**RPRD2, Regulation of nuclear pre-mRNA domain containing 2, Sus scrofa**

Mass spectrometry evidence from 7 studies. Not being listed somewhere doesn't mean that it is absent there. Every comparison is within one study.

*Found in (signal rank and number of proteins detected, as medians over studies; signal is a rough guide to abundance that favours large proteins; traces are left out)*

- granulosa cells: rank 1900 of 4300 (1 study)
- right atrium: rank 2300 of 5200 (1 study)
- left atrium: rank 2300 of 5200 (1 study)
- right ventricle: rank 2400 of 5000 (1 study)
- left ventricle: rank 2400 of 5000 (1 study)
- endometrium: rank 2800 of 5100 (1 study)
- pancreatic ductal organoids: rank 3900 of 8300 (1 study)
- pancreas: rank 3600 of 6500 (2 studies, 3000 to 4200)
- pituitary gland: rank 4400 of 6400 (1 study)